PADG_04993 – ATP citrate synthase, Paracoccidioides brasiliensis

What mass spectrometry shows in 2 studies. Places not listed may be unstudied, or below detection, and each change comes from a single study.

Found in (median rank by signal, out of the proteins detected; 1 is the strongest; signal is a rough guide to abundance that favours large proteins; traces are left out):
yeast cells  no. 160 of 1200 (1 study)
cultured cells  no. 200 of 1800 (1 study)

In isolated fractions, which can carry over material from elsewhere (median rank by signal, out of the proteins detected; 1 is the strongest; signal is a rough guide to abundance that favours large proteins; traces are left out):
cultured cells, extracellular vesicles  no. 39 of 660 (1 study)